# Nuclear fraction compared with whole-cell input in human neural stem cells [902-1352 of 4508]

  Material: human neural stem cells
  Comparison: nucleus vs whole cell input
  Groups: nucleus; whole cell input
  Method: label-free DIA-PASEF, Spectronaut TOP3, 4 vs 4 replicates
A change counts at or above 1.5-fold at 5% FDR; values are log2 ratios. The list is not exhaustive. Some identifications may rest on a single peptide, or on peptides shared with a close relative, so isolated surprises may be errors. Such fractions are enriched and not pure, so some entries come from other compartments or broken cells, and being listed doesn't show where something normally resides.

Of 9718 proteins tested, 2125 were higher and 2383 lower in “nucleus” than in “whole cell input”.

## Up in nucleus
gene	log2 ratio	same direction in	q
ISY1	+1.9	4/4	6e-05
VPS72	+1.9	4/4	0.0003
PCGF2	+1.9	4/4	0.0001
MLLT1	+1.9	4/4	7e-05
INTS3	+1.9	4/4	0.0001
RCOR3	+1.9	4/4	6e-05
TLR3	+1.9	4/4	0.001
TEX2	+1.9	2/2	0.003
PHF20L1	+1.9	4/4	0.0002
ORC3	+1.9	4/4	0.0002
PARP2	+1.9	4/4	0.001
SYNE1	+1.9	4/4	7e-05
IMP4	+1.9	4/4	0.001
U2AF2	+1.9	4/4	6e-05
SYTL2	+1.9	4/4	0.005
SAMD1	+1.9	4/4	7e-05
ATXN7L2	+1.9	4/4	0.006
RWDD2A	+1.9	2/2	0.03
BRD4	+1.9	4/4	0.003
NFIL3	+1.9	4/4	0.0002
HOMEZ	+1.9	4/4	7e-05
KIF18B	+1.9	4/4	8e-05
ZZZ3	+1.9	4/4	0.0003
ATF2	+1.9	4/4	0.002
SRSF11	+1.9	4/4	6e-05
GTF2IRD1	+1.9	4/4	8e-05
LUC7L3	+1.9	4/4	6e-05
CREM	+1.9	4/4	0.0005
POU2F1	+1.9	4/4	0.0002
STRADB	+1.9	4/4	0.005
CBX3	+1.9	4/4	0.0006
RFX5	+1.9	4/4	0.0006
YAF2	+1.9	4/4	8e-05
KANSL2	+1.9	4/4	0.0002
UTP25	+1.9	4/4	0.0001
KIF20A	+1.9	4/4	0.0001
SNW1	+1.9	4/4	7e-05
CIZ1	+1.9	4/4	0.0001
DEAF1	+1.9	4/4	0.0005
DACH1	+1.9	4/4	0.001
FOXP4	+1.9	4/4	0.0003
MFAP1	+1.9	4/4	0.0001
ZNF346	+1.9	4/4	0.0002
POU3F2	+1.9	4/4	0.004
RCOR1	+1.9	4/4	7e-05
GATAD1	+1.9	4/4	0.0003
TIGD7	+1.9	4/4	0.0006
H3C1	+1.9	4/4	0.008
MAFG	+1.9	4/4	0.0001
CBX8	+1.9	4/4	8e-05
RCL1	+1.9	4/4	0.001
ARID3B	+1.9	4/4	0.0002
JDP2	+1.9	3/3	0.001
JUND	+1.9	4/4	0.0001
TCF7L2	+1.9	4/4	0.0004
MECOM	+1.9	4/4	0.002
RSL24D1	+1.9	4/4	0.0002
FUBP3	+1.9	4/4	9e-05
ING5	+1.8	4/4	0.002
HDAC2	+1.8	4/4	6e-05
ORC2	+1.8	4/4	7e-05
ZNF174	+1.8	4/4	0.003
EFHD2	+1.8	4/4	0.0001
KLHL15	+1.8	4/4	0.007
HNRNPA0	+1.8	4/4	0.0001
ARID3A	+1.8	4/4	0.001
KMT2C	+1.8	4/4	0.001
ACTN4	+1.8	4/4	0.0003
FLYWCH1	+1.8	4/4	0.0007
PSMC3IP	+1.8	4/4	8e-05
PUF60	+1.8	4/4	7e-05
HDAC1	+1.8	4/4	7e-05
MYSM1	+1.8	4/4	0.0001
ZIC5	+1.8	4/4	0.006
SMARCA4	+1.8	4/4	7e-05
RBM15	+1.8	4/4	0.0003
SMC1A	+1.8	4/4	7e-05
ZNF711	+1.8	4/4	0.0005
KDM2B	+1.8	4/4	0.0002
SNRPD3	+1.8	4/4	6e-05
TEAD3	+1.8	4/4	0.0005
PRPF38A	+1.8	4/4	0.0002
CELF5	+1.8	4/4	0.008
ZNF516	+1.8	4/4	0.0003
FBL	+1.8	4/4	0.002
NSD2	+1.8	4/4	0.0005
PTBP1	+1.8	4/4	9e-05
SMCHD1	+1.8	4/4	6e-05
ILF3	+1.8	4/4	6e-05
ZFHX4	+1.8	4/4	0.002
MBD3	+1.8	4/4	0.0001
CDC27	+1.8	4/4	0.0008
PLCB4	+1.8	4/4	0.0002
LAMA1	+1.8	4/4	0.0002
H3-3A	+1.8	4/4	0.003
CENPN	+1.8	4/4	0.001
BEND3	+1.8	4/4	8e-05
IRAK4	+1.8	4/4	7e-05
TINF2	+1.8	4/4	0.0001
TESC	+1.8	4/4	0.0002
ADCYAP1R1	+1.8	2/2	0.008
PPIG	+1.8	4/4	0.0002
SCMH1	+1.8	4/4	0.001
SGO2	+1.8	4/4	0.0007
H2AC21	+1.8	4/4	0.02
PBX2	+1.8	4/4	0.0002
RPL7L1	+1.8	4/4	0.001
SP1	+1.8	4/4	0.0001
CWC22	+1.8	4/4	0.0001
CREB5	+1.8	3/3	0.002
MYBL2	+1.8	4/4	0.0004
CENPF	+1.8	4/4	0.0003
PAXIP1	+1.8	4/4	0.0006
KIF23	+1.8	4/4	0.0003
EGFL7	+1.8	4/4	0.002
ZNF146	+1.8	4/4	7e-05
CFAP45	+1.8	4/4	0.004
YEATS4	+1.8	4/4	0.0001
BRD9	+1.8	4/4	0.0001
ARID2	+1.8	4/4	0.0008
BCOR	+1.8	4/4	0.0003
ZBTB7B	+1.8	4/4	0.002
UTY	+1.8	4/4	0.002
ACTN2	+1.8	4/4	0.001
TAF3	+1.8	4/4	0.0001
RNF150	+1.8	4/4	0.0003
ZNF644	+1.8	4/4	0.0002
ZNF580	+1.8	4/4	0.0005
PRPF40A	+1.8	4/4	6e-05
KAT5	+1.8	4/4	0.0006
ATXN7L3	+1.8	4/4	0.0002
ZBTB10	+1.8	4/4	0.0001
AQR	+1.8	4/4	7e-05
TRIP12	+1.8	4/4	0.001
TET1	+1.8	4/4	0.007
CCNL2	+1.8	4/4	0.0002
FOSL2	+1.8	4/4	0.005
KIF4A	+1.8	4/4	0.0001
CDYL	+1.8	4/4	0.0003
LHX2	+1.8	4/4	0.01
RBM22	+1.8	4/4	0.0002
NSMCE1	+1.8	4/4	0.0005
RCOR2	+1.8	4/4	6e-05
PAX6	+1.8	4/4	0.01
MBD1	+1.8	4/4	0.0005
EBF3	+1.7	4/4	0.003
NOP2	+1.7	4/4	0.0003
CCDC9	+1.7	4/4	0.001
MTA3	+1.7	4/4	0.0004
SIN3B	+1.7	4/4	8e-05
FBLL1	+1.7	4/4	0.006
PTGS1	+1.7	3/3	0.007
MAX	+1.7	4/4	0.0001
RFC1	+1.7	4/4	8e-05
CDPF1	+1.7	4/4	0.01
FYTTD1	+1.7	4/4	0.002
HIC2	+1.7	4/4	0.0001
RFX7	+1.7	4/4	0.002
C1orf174	+1.7	4/4	0.0002
DLGAP5	+1.7	4/4	0.0005
ZNF462	+1.7	4/4	0.0008
RFXAP	+1.7	4/4	0.0002
PPARD	+1.7	4/4	0.0003
CDK10	+1.7	4/4	0.0005
SNRNP35	+1.7	4/4	0.0006
RACGAP1	+1.7	4/4	0.0001
ZEB2	+1.7	4/4	0.0008
PSPC1	+1.7	4/4	0.0001
ALYREF	+1.7	4/4	0.0003
PKNOX1	+1.7	4/4	0.0001
MEN1	+1.7	4/4	0.0001
SIX4	+1.7	4/4	0.0002
RCC1	+1.7	4/4	7e-05
ZBTB3	+1.7	4/4	0.0009
MND1	+1.7	4/4	0.0002
TFPT	+1.7	4/4	8e-05
TMOD2	+1.7	4/4	0.001
BTRC	+1.7	4/4	0.002
ACTL6A	+1.7	4/4	0.0001
CHD1L	+1.7	4/4	0.001
HELLS	+1.7	4/4	7e-05
APOBEC3C	+1.7	4/4	0.0003
RECQL	+1.7	4/4	0.0002
CORO2A	+1.7	4/4	0.0006
PPWD1	+1.7	4/4	8e-05
UTP14A	+1.7	4/4	0.002
ILF2	+1.7	4/4	8e-05
WTAP	+1.7	4/4	0.0009
KLHL7	+1.7	4/4	0.0001
KMT2D	+1.7	4/4	0.0003
NSMCE4A	+1.7	4/4	0.0004
KIN	+1.7	4/4	7e-05
ZNF691	+1.7	4/4	0.0004
PCGF5	+1.7	4/4	0.01
CDYL2	+1.7	4/4	0.0007
ZNF326	+1.7	4/4	0.0008
MSANTD3	+1.7	4/4	0.0002
PUM3	+1.7	4/4	0.002
RBM8A	+1.7	4/4	0.0004
RFX2	+1.7	4/4	0.0001
QSER1	+1.7	4/4	0.001
LRRFIP2	+1.7	4/4	0.0002
PBX3	+1.7	4/4	0.0007
PRPF8	+1.7	4/4	8e-05
KDM4B	+1.7	4/4	0.0003
POLK	+1.7	4/4	0.004
SMC5	+1.7	4/4	0.0002
CRNKL1	+1.7	4/4	7e-05
ZNF444	+1.7	4/4	0.0005
SGO1	+1.7	4/4	0.006
PES1	+1.7	4/4	7e-05
SFMBT2	+1.7	4/4	0.001
DDX17	+1.7	4/4	0.0002
DPPA4	+1.7	4/4	0.001
DAPK3	+1.7	4/4	0.0008
WBP11	+1.7	4/4	7e-05
DDX27	+1.7	4/4	0.004
CASZ1	+1.7	4/4	0.001
PQBP1	+1.7	4/4	8e-05
EFTUD2	+1.7	4/4	7e-05
SLC19A2	+1.7	3/3	0.04
INTS5	+1.7	4/4	0.0009
PPIE	+1.7	4/4	7e-05
NID1	+1.7	4/4	0.001
LIN54	+1.7	4/4	0.004
CENPS	+1.7	4/4	0.0001

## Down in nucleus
gene	log2 ratio	same direction in	q
PEA15	-1.7	4/4	0.003
ASPSCR1	-1.7	4/4	0.001
BIRC6	-1.7	4/4	0.001
ACAT2	-1.7	4/4	0.004
AACS	-1.7	4/4	0.001
TSPAN31	-1.7	4/4	0.04
PSMD12	-1.7	4/4	0.0005
ACACA	-1.7	4/4	0.0005
HEBP2	-1.7	4/4	0.0009
UBE2V2	-1.7	4/4	0.01
NPEPPS	-1.7	4/4	0.002
LDHA	-1.7	4/4	0.03
NUDT2	-1.7	4/4	0.0004
TYMS	-1.7	4/4	0.001
COG4	-1.7	4/4	0.001
ATG7	-1.7	4/4	0.001
PMPCB	-1.7	4/4	0.001
OXSR1	-1.7	4/4	0.0009
CDK4	-1.7	4/4	0.0004
RPGR	-1.7	4/4	0.01
UAP1	-1.7	4/4	0.005
PSMA5	-1.7	4/4	0.001
G6PD	-1.7	4/4	0.001
TRIP13	-1.7	4/4	0.001
CCDC6	-1.7	4/4	0.003
ALDH16A1	-1.7	4/4	0.0009
BRAF	-1.7	4/4	0.004
NAGA	-1.7	4/4	0.009
ACSF2	-1.7	4/4	0.004
KNTC1	-1.7	4/4	0.0003
ECI1	-1.7	4/4	0.004
PSMA4	-1.7	4/4	0.002
PYGB	-1.7	4/4	0.0003
ASRGL1	-1.7	4/4	0.001
CAP2	-1.7	4/4	0.001
AK3	-1.7	4/4	0.003
KIF15	-1.7	4/4	0.0006
ESD	-1.7	4/4	0.003
ZYX	-1.7	4/4	0.002
ALDH6A1	-1.7	4/4	0.002
JPT2	-1.7	4/4	0.01
PLAA	-1.7	4/4	0.001
ACO1	-1.7	4/4	0.002
GSTM3	-1.7	4/4	0.0008
PSMC5	-1.7	4/4	0.0002
PTAR1	-1.7	4/4	0.001
SIRT1	-1.7	4/4	0.0003
PHKB	-1.7	4/4	0.0002
TPD52	-1.7	4/4	0.002
PSME3	-1.7	4/4	0.001
CA2	-1.7	4/4	0.007
OPA1	-1.7	4/4	0.0002
FAF1	-1.7	4/4	0.0003
UBL7	-1.7	4/4	0.002
UBE3A	-1.7	4/4	0.002
UBA5	-1.7	4/4	0.0007
GAPDH	-1.7	4/4	0.0009
ACAD10	-1.7	4/4	0.002
FAM118B	-1.7	4/4	0.004
UBAP1	-1.7	4/4	0.03
IVNS1ABP	-1.7	4/4	0.0004
LGMN	-1.7	4/4	0.002
CRELD2	-1.7	4/4	0.004
GYS1	-1.7	4/4	0.0004
RPL27A	-1.7	4/4	0.0001
QRSL1	-1.7	4/4	0.0002
ANKFY1	-1.7	4/4	0.0006
SAMHD1	-1.7	4/4	0.002
ABAT	-1.7	4/4	0.004
VAC14	-1.7	4/4	0.003
PYGL	-1.7	4/4	0.001
GMPPB	-1.7	4/4	0.002
TBKBP1	-1.7	2/2	0.005
SPOP	-1.7	4/4	0.001
HDHD2	-1.7	4/4	0.003
CLIC1	-1.6	4/4	0.004
STMN1	-1.6	4/4	0.02
SORD	-1.6	4/4	0.003
MCCC1	-1.6	4/4	0.0004
DLGAP4	-1.6	4/4	0.002
C7orf25	-1.6	2/2	0.02
GET4	-1.6	4/4	0.0002
UBA1	-1.6	4/4	0.003
ACAA2	-1.6	4/4	0.002
KYAT1	-1.6	4/4	0.003
PXN	-1.6	4/4	0.0008
MSTO1	-1.6	4/4	0.0003
LZIC	-1.6	4/4	0.007
OTULIN	-1.6	4/4	0.0006
ARG2	-1.6	4/4	0.002
ISOC2	-1.6	4/4	0.002
NRBP1	-1.6	4/4	0.002
IDH3A	-1.6	4/4	0.0004
PPM1A	-1.6	4/4	0.002
UMPS	-1.6	4/4	0.001
DPH5	-1.6	4/4	0.002
UBE2G1	-1.6	4/4	0.007
TSNAX	-1.6	4/4	0.002
HDDC3	-1.6	4/4	0.005
PSMD13	-1.6	4/4	0.0007
PPP4C	-1.6	4/4	0.0009
PSMA6	-1.6	4/4	0.002
DDHD2	-1.6	4/4	0.002
TRMT10C	-1.6	4/4	0.0001
NCOA2	-1.6	4/4	0.002
GRHPR	-1.6	4/4	0.0004
UCHL1	-1.6	4/4	0.008
CIAPIN1	-1.6	4/4	0.006
NLN	-1.6	4/4	0.002
PLCG1	-1.6	4/4	0.001
PTPA	-1.6	4/4	0.005
CRMP1	-1.6	4/4	0.001
HSP90AA1	-1.6	4/4	0.001
FNTA	-1.6	4/4	0.002
PTPN12	-1.6	4/4	0.0005
STK39	-1.6	4/4	0.003
DHPS	-1.6	4/4	0.0007
TACC3	-1.6	4/4	0.0004
CBR3	-1.6	3/3	0.007
PDXK	-1.6	4/4	0.002
CALU	-1.6	4/4	0.003
AARS2	-1.6	4/4	0.0008
HSD17B10	-1.6	4/4	0.0005
CTPS1	-1.6	4/4	0.001
UBE2R2	-1.6	4/4	0.001
AMPH	-1.6	4/4	0.002
CTSC	-1.6	4/4	0.02
MCCC2	-1.6	4/4	0.001
DPP9	-1.6	4/4	0.001
GSTP1	-1.6	4/4	0.002
NUDCD2	-1.6	4/4	0.003
NT5C2	-1.6	4/4	0.003
DCP1A	-1.6	4/4	0.001
NT5DC1	-1.6	4/4	0.003
NUDT1	-1.6	4/4	0.002
CPNE1	-1.6	4/4	0.001
ZPR1	-1.6	4/4	0.002
NANS	-1.6	4/4	0.002
SNX1	-1.6	4/4	0.002
TTC27	-1.6	4/4	0.001
IARS1	-1.6	4/4	9e-05
THG1L	-1.6	4/4	0.001
BAG6	-1.6	4/4	0.0007
UBQLN2	-1.6	4/4	0.004
ACY1	-1.6	4/4	0.005
RIMOC1	-1.6	4/4	0.002
PRPF39	-1.6	4/4	0.0004
PTMA	-1.6	4/4	0.006
LXN	-1.6	4/4	0.005
CALR	-1.6	4/4	0.002
PAPOLA	-1.6	4/4	0.002
GINS1	-1.6	4/4	0.0004
GORASP2	-1.6	4/4	0.003
SH3GLB1	-1.6	4/4	0.003
CRABP1	-1.6	4/4	0.01
MCM6	-1.6	4/4	0.001
ATG5	-1.6	4/4	0.002
PPP4R1	-1.6	4/4	0.001
CAPN2	-1.6	4/4	0.0006
SNX3	-1.6	4/4	0.0002
XPO6	-1.6	4/4	0.002
COG6	-1.6	4/4	0.0006
SRR	-1.6	4/4	0.002
TPMT	-1.6	4/4	0.0008
IDH3B	-1.6	4/4	0.0005
PRKCSH	-1.6	4/4	0.004
MPST	-1.6	4/4	0.001
ADPRS	-1.6	4/4	0.002
MIX23	-1.6	4/4	0.003
BTF3	-1.6	4/4	0.001
DPYSL3	-1.6	4/4	0.003
LGALS3BP	-1.6	4/4	0.03
MCM4	-1.6	4/4	0.0007
LRRC20	-1.6	4/4	0.007
BLOC1S3	-1.6	4/4	0.004
PPP1R2	-1.6	4/4	0.001
ARL3	-1.6	4/4	0.003
PPM1F	-1.6	4/4	0.002
WDR73	-1.6	4/4	0.004
HOOK3	-1.6	4/4	0.0004
PPM1E	-1.6	4/4	0.003
MOCS3	-1.6	4/4	0.0005
HSP90AB1	-1.6	4/4	0.003
HGH1	-1.6	4/4	0.0004
CDC34	-1.6	4/4	0.0006
BCL9	-1.6	4/4	0.02
GALK1	-1.6	4/4	0.001
PSMB7	-1.6	4/4	0.002
PSMD6	-1.6	4/4	0.001
CLPP	-1.6	4/4	0.001
GET3	-1.6	4/4	0.002
GLCCI1	-1.6	4/4	0.008
PSMC2	-1.6	4/4	0.0003
TMEM74	-1.6	2/2	0.02
PPT1	-1.6	4/4	0.001
ARMC9	-1.6	4/4	0.001
IDI1	-1.6	4/4	0.004
PSMD14	-1.6	4/4	0.0007
AAGAB	-1.6	4/4	0.0003
PUS7	-1.6	4/4	0.001
PSMA2	-1.6	4/4	0.002
APIP	-1.6	4/4	0.007
PSMC3	-1.6	4/4	0.0004
MDH2	-1.6	4/4	0.004
CLIP2	-1.6	4/4	0.0001
UBA3	-1.5	4/4	0.001
PITPNC1	-1.5	2/2	0.01
RPL8	-1.5	4/4	0.0003
ARMC6	-1.5	4/4	0.001
DCTD	-1.5	4/4	0.006
RNH1	-1.5	4/4	0.002
ANXA5	-1.5	4/4	0.002
ATXN3	-1.5	4/4	0.002
ACYP1	-1.5	4/4	0.002
RABGGTA	-1.5	4/4	0.0007
VARS1	-1.5	4/4	0.0003
MAT2A	-1.5	4/4	0.002
PMM1	-1.5	4/4	0.001
USP24	-1.5	4/4	0.001
GNPNAT1	-1.5	4/4	0.006
RPS6	-1.5	4/4	0.0001
NARS2	-1.5	4/4	0.003
TUBB4B	-1.5	4/4	0.0003
IDH3G	-1.5	4/4	0.001
UBXN1	-1.5	4/4	0.0009